== splicing factor 3B subunit 3 (XP_020949464.1) in Sus scrofa ==

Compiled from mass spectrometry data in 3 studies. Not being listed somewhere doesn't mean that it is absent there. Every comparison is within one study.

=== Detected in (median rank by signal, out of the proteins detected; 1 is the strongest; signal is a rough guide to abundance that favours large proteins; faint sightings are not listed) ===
* skeletal muscle (upper arm): rank 370 of 1600 (1 study)
* skeletal muscle (thigh): rank 540 of 1700 (1 study)
* muscle satellite cells: rank 920 of 2700 (1 study)
* heart: rank 850 of 1700 (1 study)